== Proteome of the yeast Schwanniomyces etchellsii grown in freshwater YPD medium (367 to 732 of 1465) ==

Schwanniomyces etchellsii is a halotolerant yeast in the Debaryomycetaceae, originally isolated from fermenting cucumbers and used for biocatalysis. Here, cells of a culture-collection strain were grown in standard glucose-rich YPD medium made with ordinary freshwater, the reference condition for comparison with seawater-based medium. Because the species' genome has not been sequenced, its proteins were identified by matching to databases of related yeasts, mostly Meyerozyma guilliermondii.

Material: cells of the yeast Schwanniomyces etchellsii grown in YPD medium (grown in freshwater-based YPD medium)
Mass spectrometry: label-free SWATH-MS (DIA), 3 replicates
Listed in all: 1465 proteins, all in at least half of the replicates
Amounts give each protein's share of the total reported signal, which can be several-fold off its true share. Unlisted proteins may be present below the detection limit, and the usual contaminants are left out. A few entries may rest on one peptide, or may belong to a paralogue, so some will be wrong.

Endonuclease, COB group I intron encoded (bi3) from Pichia sorbitophila [0.051%]
Glyco_hydro_63 domain-containing protein (PGUG_02201) [0.051%]
Dihydrolipoamide dehydrogenase-binding protein of pyruvate dehydrogenase complex (PGUG_05089) [0.051%]
Histidine biosynthesis trifunctional protein (PGUG_01505) [0.051%]
ACT domain-containing protein (PGUG_01631) [0.051%]
glutathione transferase (PGUG_00604) [0.051%]
Eukaryotic translation initiation factor 2 gamma subunit (PGUG_05410) [0.05%]
AMP-binding domain-containing protein (PGUG_02895) [0.05%]
SAICAR_synt domain-containing protein (PGUG_02305) [0.05%]
GFO_IDH_MocA domain-containing protein (PGUG_02064) [0.05%]
B5 domain-containing protein (PGUG_01438) [0.05%]
Glutathione peroxidase (PGUG_01527) [0.05%]
Cation efflux protein transmembrane domain-containing protein (PGUG_05277) [0.05%]
Adenylosuccinate lyase (PGUG_00939) [0.05%]
TOG domain-containing protein (PGUG_04839) [0.049%]
Thioredoxin reductase (PGUG_02681) [0.049%]
Succinate-semialdehyde dehydrogenase (PGUG_01688) [0.049%]
Carrier domain-containing protein (PGUG_04759) [0.049%]
Cysteine proteinase 1, mitochondrial (PGUG_01006) [0.049%]
Glutamate decarboxylase (PGUG_01858) [0.049%]
OBG-type G domain-containing protein (PGUG_04255) [0.048%]
Elongation factor Tu (CLUG_04475) from Clavispora lusitaniae [0.048%]
Alternative oxidase (PGUG_05793) [0.048%]
3-hydroxyisobutyryl-CoA hydrolase, mitochondrial (PGUG_04316) [0.048%]
T-complex protein 1 subunit delta (PGUG_04109) [0.047%]
Saccharopine dehydrogenase (PGUG_05365) [0.046%]
Zinc finger ZPR1-type domain-containing protein (PGUG_00536) [0.046%]
NADPH-dependent 1-acyldihydroxyacetone phosphate reductase (PGUG_03457) [0.046%]
Isocitrate dehydrogenase (IDH1) from Komagataella phaffii [0.046%]
Ribosomal protein L37 (PGUG_03309) [0.045%]
Fructose-bisphosphate aldolase (B9J08_005239) from Candidozyma auris [0.045%]
Polyadenylate-binding protein (Piso0_001626) from Pichia sorbitophila [0.045%]
Thioredoxin domain-containing protein (PGUG_03196) [0.045%]
60S ribosomal protein L20 (CYBJADRAFT_168693) from Cyberlindnera jadinii [0.045%]
Pribosyltran domain-containing protein (PGUG_02996) [0.045%]
J domain-containing protein (PGUG_04789) [0.044%]
Mitochondrial protein import protein MAS5 (PGUG_00334) [0.044%]
Adenylyl cyclase-associated protein (PGUG_00333) [0.044%]
Polysacc_synt_4 domain-containing protein (PGUG_01596) [0.044%]
Sterol 24-C-methyltransferase (PGUG_00661) [0.044%]
Long-chain fatty acid--CoA ligase and synthetase 4 (FAA4) from Scheffersomyces stipitis [0.044%]
Carn_acyltransf domain-containing protein (PGUG_05231) [0.044%]
Histone H4 (PGUG_04809) [0.044%]
V-type proton ATPase subunit D (PGUG_05463) [0.043%]
Isocitrate dehydrogenase (PGUG_03659) [0.043%]
V-ATPase_H_C domain-containing protein (PGUG_01084) [0.043%]
4-aminobutyrate aminotransferase (PGUG_03850) [0.043%]
Glyco_transf_20 domain-containing protein (PGUG_01403) [0.043%]
26S proteasome non-ATPase regulatory subunit 1/RPN2 N-terminal domain-containing protein (PGUG_01717) [0.043%]
Actin-related protein 2/3 complex subunit 3 (PGUG_02925) [0.043%]
RNB domain-containing protein (PGUG_03040) [0.042%]
Multifunctional fusion protein (PGUG_03032) [0.042%]
Proteasome endopeptidase complex (PGUG_04520) [0.042%]
Squalene synthase (PGUG_05132) [0.042%]
Vacuolar protein 8 (PGUG_01027) [0.042%]
Glutamate dehydrogenase (PGUG_03895) [0.042%]
Aminomethyltransferase (PGUG_05751) [0.042%]
Negative regulator of the PHO system (PGUG_04802) [0.042%]
RuvB-like helicase (PGUG_04353) [0.041%]
Endo/exonuclease/phosphatase domain-containing protein (PGUG_01719) [0.041%]
V-type proton ATPase subunit a (PGUG_04169) [0.041%]
dihydroxy-acid dehydratase (PGUG_00520) [0.041%]
Adenylate kinase (MPUL0F02980) from Metschnikowia aff. [0.041%]
Coatomer subunit beta' (PGUG_05787) [0.041%]
Elongation factor Tu (DEHA2D08954g) from Debaryomyces hansenii [0.04%]
ETF domain-containing protein (PGUG_01065) [0.04%]
[NU+] prion formation protein 1 (PGUG_01598) [0.04%]
Imidazole glycerol phosphate synthase hisHF (PGUG_00207) [0.039%]
SIS domain-containing protein (PGUG_00671) [0.039%]
Superoxide dismutase (PGUG_00172) [0.039%]
allantoicase (PGUG_02193) [0.039%]
AAA domain-containing protein (PGUG_04345) [0.039%]
Elongation factor 2 (LELG_01292) from Lodderomyces elongisporus [0.039%]
Protein transport protein SEC61 alpha subunit (PGUG_03975) [0.038%]
Rpl18 predicted ribosomal protein (CORT_0C04740) from Candida orthopsilosis [0.038%]
Dolichol-phosphate mannosyltransferase subunit 1 (DEHA2G15136g) from Debaryomyces hansenii [0.038%]
Peptidase_M24 domain-containing protein (PGUG_00252) [0.038%]
N-acetyltransferase domain-containing protein (PGUG_01062) [0.038%]
Uncharacterized protein (PGUG_00953) [0.038%]
F-actin-capping protein subunit alpha (PGUG_05074) [0.037%]
PKS_ER domain-containing protein (PGUG_05322) [0.037%]
aspartyl aminopeptidase (PGUG_04412) [0.037%]
Selenoprotein O (PGUG_05808) [0.037%]
L51_S25_CI-B8 domain-containing protein (PGUG_00372) [0.037%]
Thioredoxin domain-containing protein (PGUG_01590) [0.037%]
SCP2 domain-containing protein (PGUG_02036) [0.037%]
Ras-like protein 1 (PGUG_01522) [0.037%]
Aldedh domain-containing protein (PGUG_03008) [0.037%]
Actin-related protein 2/3 complex subunit (PGUG_00936) [0.036%]
NADH-ubiquinone oxidoreductase 24 kDa subunit, mitochondrial (PGUG_02076) [0.036%]
T-complex protein 1 subunit alpha (PGUG_04399) [0.036%]
ABC transporter domain-containing protein (PGUG_05261) [0.036%]
NADH-ubiquinone oxidoreductase 49 kDa subunit, mitochondrial (PGUG_04269) [0.036%]
AMPK1_CBM domain-containing protein (PGUG_04988) [0.036%]
Cytochrome c oxidase subunit 1 (cox1) [0.036%]
Peptidyl-prolyl cis-trans isomerase (PGUG_00735) [0.036%]
Cystathionine gamma-synthase (PGUG_03496) [0.036%]
CS domain-containing protein (PGUG_05080) [0.036%]
60S ribosomal protein L44 (NDAI0H03650) from Naumovozyma dairenensis [0.036%]
Oxidored_q6 domain-containing protein (PGUG_02259) [0.036%]
MPN domain-containing protein (PGUG_02599) [0.036%]
CCT-theta (PGUG_03627) [0.035%]
Alpha-1,2 mannosyltransferase KTR1 (PGUG_00581) [0.035%]
GLTP domain-containing protein (PGUG_02872) [0.035%]
1,3-beta-glucanosyltransferase (PGUG_02099) [0.035%]
Mitochondrial import receptor subunit TOM22 (PGUG_00787) [0.035%]
K Homology domain-containing protein (PGUG_05828) [0.035%]
Lactoylglutathione lyase (PGUG_02731) [0.035%]
anthranilate synthase (PGUG_01677) [0.035%]
Histidine--tRNA ligase, mitochondrial (PGUG_04310) [0.035%]
Serine/threonine-protein phosphatase (PGUG_03483) [0.035%]
Uroporphyrinogen decarboxylase (CPAR2_404040) from Candida parapsilosis [0.035%]
Carboxypeptidase Y inhibitor (PGUG_00700) [0.034%]
Ubiquitin-conjugating enzyme E2 4 (PGUG_02879) [0.034%]
Profilin (PGUG_04431) [0.034%]
Cytochrome c oxidase subunit 6A, mitochondrial (PGUG_03697) [0.034%]
S1 motif domain-containing protein (PGUG_00485) [0.034%]
Dolichyl-diphosphooligosaccharide--protein glycosyltransferase subunit 2 (PGUG_00761) [0.034%]
Pyridoxamine kinase/Phosphomethylpyrimidine kinase domain-containing protein (PGUG_05036) [0.034%]
3-phosphoshikimate 1-carboxyvinyltransferase (PGUG_03670) [0.034%]
Serine/threonine-protein phosphatase (PGUG_00562) [0.033%]
4Fe-4S ferredoxin-type domain-containing protein (PGUG_05115) [0.033%]
RanBD1 domain-containing protein (PGUG_02542) [0.033%]
Oxysterol-binding protein (PGUG_03403) [0.033%]
Large ribosomal subunit protein uL4m (PGUG_00384) [0.033%]
Tubulin alpha chain (PGUG_04245) [0.033%]
DLH domain-containing protein (PGUG_05061) [0.033%]
Importin subunit alpha (PGUG_04628) [0.033%]
PhoD-like phosphatase domain-containing protein (PGUG_03021) [0.033%]
AAA domain-containing protein (PGUG_02988) [0.032%]
N-acetyltransferase domain-containing protein (PGUG_01843) [0.032%]
GTP-binding protein YPTC1 (PGUG_00754) [0.032%]
Mitochondrial thiamine pyrophosphate carrier 1 (PGUG_00875) [0.032%]
Purine nucleoside permease (PGUG_00163) [0.032%]
Ubiquinol-cytochrome c chaperone domain-containing protein (PGUG_05754) [0.032%]
UBIQUITIN_CONJUGAT_2 domain-containing protein (PGUG_04018) [0.032%]
Histone H2B (Piso0_005790) from Pichia sorbitophila [0.032%]
DEHA2E14498p (DEHA2E14498g) from Debaryomyces hansenii [0.032%]
Uncharacterized protein (PGUG_03887) [0.032%]
SAM_MT_RSMB_NOP domain-containing protein (PGUG_00345) [0.031%]
Uncharacterized protein (PGUG_00586) [0.031%]
WD_REPEATS_REGION domain-containing protein (PGUG_04691) [0.031%]
ATP synthase F(0) complex subunit e, mitochondrial (PGUG_05054) [0.031%]
TPR_REGION domain-containing protein (PGUG_02263) [0.031%]
Dihydroxyacetone kinase (PGUG_00228) [0.031%]
tRNA (guanine(26)-N(2))-dimethyltransferase (PGUG_03244) [0.031%]
AB hydrolase-1 domain-containing protein (PGUG_04320) [0.031%]
S-(hydroxymethyl)glutathione dehydrogenase (CANTEDRAFT_112891) from Candida tenuis [0.03%]
6-phosphogluconolactonase-like protein (PGUG_03564) [0.03%]
AA_TRNA_LIGASE_II domain-containing protein (PGUG_01914) [0.03%]
Plasma membrane ATPase (PGUG_02049) [0.03%]
Peroxiredoxin (PGUG_04578) [0.03%]
FAA_hydrolase domain-containing protein (PGUG_04985) [0.03%]
Acyl carrier protein (PGUG_04160) [0.03%]
Polyadenylate-binding protein (CTRG_04791) from Candida tropicalis [0.029%]
Mitochondrial acidic protein MAM33 (PGUG_04058) [0.029%]
FAD-binding FR-type domain-containing protein (PGUG_02341) [0.029%]
Aquaporin water channel, putative (G210_0804) from Candida maltosa [0.029%]
Endoplasmic reticulum transmembrane protein (PGUG_00727) [0.029%]
YALI0F25289p (YALI0_F25289g) from Yarrowia lipolytica [0.029%]
Septin-type G domain-containing protein (PGUG_04327) [0.029%]
SPX domain-containing protein (PGUG_02492) [0.029%]
Guanylate kinase-like domain-containing protein (PGUG_02674) [0.028%]
Elongation factor Tu (B9J08_003238) from Candidozyma auris [0.028%]
Amidophosphoribosyltransferase (PGUG_03140) [0.028%]
Cytochrome c oxidase polypeptide IV, mitochondrial (PGUG_03701) [0.028%]
RRM domain-containing protein (RHOBADRAFT_66719) from Rhodotorula graminis [0.028%]
Ran GTPase-activating protein 1 (PGUG_00648) [0.028%]
MPN domain-containing protein (PGUG_01266) [0.028%]
eRF1_1 domain-containing protein (PGUG_05290) [0.028%]
GTP-binding protein YPT31/YPT8 (PGUG_04122) [0.028%]
ATP synthase subunit alpha (DEHA2D13398g) from Debaryomyces hansenii [0.028%]
Ribosomal_L27_C domain-containing protein (PGUG_04287) [0.028%]
PAT1 domain-containing protein (PGUG_03778) [0.027%]
NADH-cytochrome b5 reductase (CTRG_02901) from Candida tropicalis [0.027%]
6-phosphogluconate dehydrogenase, decarboxylating (Piso0_000277) from Pichia sorbitophila [0.027%]
5'-3' exoribonuclease 1 (PGUG_01050) [0.027%]
Solute carrier family 66 member 3 (PGUG_05029) [0.027%]
S5 DRBM domain-containing protein (PGUG_02356) [0.027%]
Xaa-Pro aminopeptidase (PGUG_02071) [0.027%]
Adenylyl-sulfate kinase (PGUG_03356) [0.027%]
Sub2 TREX complex component (CORT_0E02230) from Candida orthopsilosis [0.027%]
SE domain-containing protein (PGUG_04402) [0.027%]
Actin-related protein 3 (PGUG_00435) [0.027%]
RRM domain-containing protein (PGUG_03067) [0.027%]
Metal resistance protein YCF1 (PGUG_04879) [0.026%]
Pyruvate decarboxylase (PGUG_00638) [0.026%]
Proteasome endopeptidase complex (PGUG_04079) [0.026%]
ATP-synt_DE_N domain-containing protein (PGUG_05725) [0.026%]
PHB domain-containing protein (PGUG_02376) [0.026%]
NADH-cytochrome b5 reductase (CORT_0F02790) from Candida orthopsilosis [0.026%]
Acyl-coenzyme A oxidase (PGUG_00646) [0.026%]
Uncharacterized protein (PGUG_04315) [0.026%]
NADH-ubiquinone oxidoreductase chain 5 (nad5) [0.026%]
Glyoxylate reductase 1 (PGUG_03741) [0.026%]
Transcription elongation factor SPT5 (PGUG_04943) [0.026%]
Phenolic acid decarboxylase (pad) [0.026%]
DUF89 domain-containing protein (PGUG_05247) [0.026%]
Uncharacterized protein (PGUG_01795) [0.026%]
Cytochrome b-c1 complex subunit Rieske, mitochondrial (PGUG_00871) [0.026%]
Aldedh domain-containing protein (PGUG_00081) [0.025%]
ATP-dependent RNA helicase DED1 (AB675_3460) from Cyphellophora attinorum [0.025%]
LOG family protein YJL055W (PGUG_01903) [0.025%]
Methionine aminopeptidase (PGUG_04347) [0.025%]
60S ribosomal protein L7, putative (G210_1681) from Candida maltosa [0.025%]
4-nitrophenylphosphatase (PGUG_05888) [0.025%]
Glucose-6-phosphate 1-epimerase (PGUG_03353) [0.025%]
HTH La-type RNA-binding domain-containing protein (PGUG_03101) [0.025%]
MICOS complex subunit (PGUG_05509) [0.025%]
Rab GDP dissociation inhibitor (PGUG_01057) [0.024%]
Rpl22b protein (CORT_0B01100) from Candida orthopsilosis [0.024%]
GTP-binding protein YPT7 (PGUG_05137) [0.024%]
Uncharacterized protein (PGUG_05856) [0.024%]
Piso0_003521 protein (Piso0_003521) from Pichia sorbitophila [0.024%]
60S ribosomal protein L36 (Piso0_000251) from Pichia sorbitophila [0.024%]
ethanolamine-phosphate cytidylyltransferase (PGUG_02085) [0.024%]
PCI domain-containing protein (PGUG_04538) [0.024%]
RRM domain-containing protein (PGUG_04978) [0.024%]
Aconitate hydratase, mitochondrial (PGUG_01622) [0.024%]
MFS domain-containing protein (PGUG_05293) [0.024%]
Proteasome subunit beta (PGUG_00979) [0.024%]
VWFA domain-containing protein (PGUG_01327) [0.024%]
glutamine--tRNA ligase (PGUG_00406) [0.024%]
Uncharacterized protein (PGUG_04432) [0.024%]
MFS domain-containing protein (PGUG_05196) [0.024%]
ATP-grasp domain-containing protein (PGUG_03123) [0.023%]
CRAL-TRIO domain-containing protein (PGUG_02015) [0.023%]
DUF1682-domain-containing protein (PGUG_00461) [0.023%]
GMC_OxRdtase_N domain-containing protein (TDEL0B00110) from Torulaspora delbrueckii [0.023%]
PALP domain-containing protein (PGUG_04175) [0.023%]
Threonine dehydratase (PGUG_02270) [0.023%]
Uridylate kinase (URA6) [0.023%]
T-complex protein 1 subunit gamma (PGUG_02488) [0.023%]
Cytochrome c oxidase subunit (PGUG_04022) [0.023%]
Uroporphyrinogen_deCOase domain-containing protein (PGUG_01390) [0.023%]
40S ribosomal protein S23 (PGUG_05491) [0.023%]
uracil phosphoribosyltransferase (PGUG_05428) [0.022%]
Translation machinery-associated protein 20 (PGUG_00630) [0.022%]
UDP-N-acetylglucosamine diphosphorylase (PGUG_01074) [0.022%]
Vacuolar protein sorting-associated protein 21 (PGUG_01959) [0.022%]
Methyltransferase type 11 domain-containing protein (PGUG_02009) [0.022%]
U6 snRNA-associated Sm-like protein LSm1 (LSM1) [0.022%]
Thioredoxin domain-containing protein (PGUG_00548) [0.022%]
ATP synthase subunit epsilon, mitochondrial (CPAR2_600210) from Candida parapsilosis [0.022%]
Ribosomal protein L17 (PGUG_02646) [0.022%]
RNase III domain-containing protein (PGUG_03122) [0.022%]
Yeast-form wall Protein 1 (PGUG_02340) [0.022%]
Fmp52p (FMP52) from Sugiyamaella lignohabitans [0.022%]
Synaptobrevin homolog YKT6 (PGUG_04754) [0.022%]
MaoC-like domain-containing protein (PGUG_03524) [0.021%]
AAA domain-containing protein (PGUG_03825) [0.021%]
ATP-dependent RNA helicase eIF4A (TIF1) from Kluyveromyces marxianus [0.021%]
YchF-GTPase_C domain-containing protein (PGUG_04254) [0.021%]
ETF domain-containing protein (PGUG_02855) [0.021%]
Inorganic phosphate transporter, transmembrane protein (PHO84) from Scheffersomyces stipitis [0.021%]
5-demethoxyubiquinone hydroxylase, mitochondrial (COQ7) [0.021%]
tRNA (guanine(37)-N1)-methyltransferase (TRM5) [0.021%]
TPR_REGION domain-containing protein (PGUG_02672) [0.021%]
S-formylglutathione hydrolase (PGUG_02641) [0.021%]
Aminotran_1_2 domain-containing protein (PGUG_02164) [0.021%]
Vesicular-fusion protein SEC17 (PGUG_05299) [0.021%]
Altered inheritance of mitochondria protein 36, mitochondrial (PGUG_00739) [0.02%]
BAR domain-containing protein (PGUG_02329) [0.02%]
Piso0_001675 protein (Piso0_001675) from Pichia sorbitophila [0.02%]
ATP synthase subunit beta (HPODL_01806) from Ogataea parapolymorpha [0.02%]
Acetylornithine aminotransferase, mitochondrial (PGUG_03768) [0.02%]
DNA-directed RNA polymerase subunit (PGUG_05526) [0.02%]
eIF2B_5 domain-containing protein (PGUG_04673) [0.02%]
homoisocitrate dehydrogenase (DEHA2C16852g) from Debaryomyces hansenii [0.02%]
MICOS complex subunit MIC10 (PGUG_02802) [0.02%]
Peptidase_M3 domain-containing protein (PGUG_01912) [0.02%]
Golgi SNAP receptor complex member 1 (PGUG_04063) [0.02%]
Aldo_ket_red domain-containing protein (PGUG_01056) [0.02%]
Pribosyltran_N domain-containing protein (PGUG_02175) [0.02%]
Isocitrate dehydrogenase (PGUG_02805) [0.02%]
Uncharacterized protein (PGUG_01633) [0.02%]
Diphosphomevalonate decarboxylase (PGUG_01095) [0.02%]
W2 domain-containing protein (PGUG_03082) [0.019%]
Nudix hydrolase domain-containing protein (PGUG_02383) [0.019%]
Yeast-form wall Protein 1 (PGUG_02339) [0.019%]
Mitochondrial ribosomal protein MRP51 (PGUG_01020) [0.019%]
Ras-like protein 1 (DEHA2F09438g) from Debaryomyces hansenii [0.019%]
Rho GDP-dissociation inhibitor (PGUG_02379) [0.019%]
Small COPII coat GTPase SAR1 (CPAR2_601350) from Candida parapsilosis [0.019%]
Uncharacterized protein (PGUG_02995) [0.019%]
Peroxisomal membrane protein PMP27 (PGUG_03503) [0.019%]
Septin-type G domain-containing protein (PGUG_04226) [0.019%]
guanosine-diphosphatase (PGUG_05619) [0.019%]
Ribosomal protein L29 (KAFR0B01100) from Kazachstania africana [0.019%]
RPN2_C domain-containing protein (PGUG_01718) [0.019%]
Tubulin beta chain (G210_2996) from Candida maltosa [0.019%]
PKS_ER domain-containing protein (PGUG_03667) [0.019%]
Glycerol-3-phosphate dehydrogenase (PGUG_01519) [0.019%]
SPX domain-containing protein (PGUG_00295) [0.019%]
6,7-dimethyl-8-ribityllumazine synthase (RIB4) from Scheffersomyces stipitis [0.018%]
Importin N-terminal domain-containing protein (PGUG_02541) [0.018%]
E3 ubiquitin ligase complex SCF subunit (PGUG_03114) [0.018%]
Large ribosomal subunit protein uL3m (PGUG_02563) [0.018%]
Pdc11 pyruvate decarboxylase (CORT_0B01190) from Candida orthopsilosis [0.018%]
GTP_cyclohydroI domain-containing protein (PGUG_03041) [0.018%]
3-hydroxy-3-methylglutaryl coenzyme A reductase (PGUG_04712) [0.018%]
Aspartate aminotransferase (PGUG_03485) [0.018%]
Uncharacterized protein (PGUG_04858) [0.018%]
Coatomer subunit beta (PGUG_00251) [0.018%]
40S ribosomal protein S6 (RS6) from Scheffersomyces stipitis [0.018%]
Exo-1,3-beta-glucanase (EXG1) [0.018%]
Flavodoxin-like domain-containing protein (PGUG_04222) [0.018%]
Cytochrome b-c1 complex subunit 8 (PGUG_01466) [0.018%]
Septin-type G domain-containing protein (PGUG_01686) [0.018%]
Proteasome endopeptidase complex (PGUG_00961) [0.018%]
eIF3h C-terminal domain-containing protein (PGUG_01407) [0.018%]
Piso0_004804 protein (Piso0_004804) from Pichia sorbitophila [0.018%]
Uncharacterized protein (JCM33374_g3390) from Metschnikowia sp. JCM 33374 [0.018%]
SBDS domain-containing protein (PGUG_00416) [0.018%]
BAR domain-containing protein (PGUG_04300) [0.018%]
HMA domain-containing protein (PGUG_00474) [0.018%]
Tubulin alpha chain (Piso0_002201) from Pichia sorbitophila [0.018%]
V-type proton ATPase subunit C (PGUG_01723) [0.017%]
Small ribosomal subunit protein uS11m (PGUG_02625) [0.017%]
Mitochondrial chaperone BCS1 (PGUG_04778) [0.017%]
NMT1 domain-containing protein (PGUG_01958) [0.017%]
Protein kinase domain-containing protein (PGUG_01110) [0.017%]
PHB domain-containing protein (PGUG_01815) [0.017%]
Small ribosomal subunit protein uS9m (PGUG_02760) [0.017%]
peptidylprolyl isomerase (PGUG_01109) [0.017%]
ATP-grasp domain-containing protein (PGUG_05303) [0.017%]
Uncharacterized protein (PGUG_01248) [0.017%]
Glycogen [starch] synthase (PGUG_00799) [0.017%]
Phosphoacetylglucosamine mutase (PGUG_05000) [0.017%]
Aminotran_1_2 domain-containing protein (PGUG_00494) [0.017%]
Actin-related protein 2 (ARP2) from Scheffersomyces stipitis [0.017%]
Phosphoribosylaminoimidazole carboxylase (PGUG_04377) [0.017%]
MICOS complex subunit MIC12 (PGUG_02648) [0.017%]
Lon protease homolog, mitochondrial (PIM1) [0.017%]
RRM domain-containing protein (PGUG_00899) [0.017%]
Glycerol-3-phosphate dehydrogenase (PGUG_05498) [0.017%]
TPR_MLP1_2 domain-containing protein (PGUG_01236) [0.017%]
Nucleosome assembly protein (PGUG_01144) [0.017%]
Dolichol-phosphate mannosyltransferase (PGUG_00655) [0.016%]
Ribosomal protein S10A (PICST_31565) from Scheffersomyces stipitis [0.016%]
AMP-binding domain-containing protein (PGUG_04686) [0.016%]
Uncharacterized protein (PGUG_00423) [0.016%]
Sui1 translation initiation factor (CORT_0B02350) from Candida orthopsilosis [0.016%]
Protein transport protein SEC24 (MPUL0A01340) from Metschnikowia aff. [0.016%]
Altered inheritance of mitochondria protein 41 (AIM41) [0.016%]
Peptide hydrolase (PGUG_01573) [0.016%]
Pribosyltran domain-containing protein (PGUG_04946) [0.016%]
BN860_00848g from Zygosaccharomyces bailii [0.016%]
Elongation factor 1-alpha (Q7Z916) from Arxiozyma telluris [0.016%]
DNA-directed RNA polymerases I, II, and III subunit RPABC3 (PGUG_01872) [0.016%]
A-factor-processing enzyme (PGUG_00170) [0.016%]
NADH-ubiquinone oxidoreductase B18 subunit (Complex I-B18) (CI-B18) (NBM8) from Scheffersomyces stipitis [0.016%]
K Homology domain-containing protein (PGUG_03426) [0.016%]
Large ribosomal subunit protein uL6m (PGUG_02564) [0.016%]
Catalase (PGUG_01850) [0.016%]
NADH dehydrogenase [ubiquinone] iron-sulfur protein 4, mitochondrial (PGUG_00320) [0.015%]
Not3 domain-containing protein (PGUG_04933) [0.015%]
ATP phosphoribosyltransferase (PGUG_00514) [0.015%]
3'(2'),5'-bisphosphate nucleotidase (PGUG_03541) [0.015%]
GOLD domain-containing protein (PGUG_04909) [0.015%]
Translation elongation factor aEF-2 (CAJCM15448_24660) from Candida auris [0.015%]
Haloacid dehalogenase-like hydrolase domain-containing protein 3 (PGUG_02705) [0.015%]
Mitochondrial import inner membrane translocase subunit TIM10 (PGUG_02414) [0.015%]
Protein transport protein SEC23 (PGUG_00156) [0.015%]
Vacuolar protein sorting-associated protein 74 (PGUG_02719) [0.015%]
Argininosuccinate synthase (PGUG_00055) [0.015%]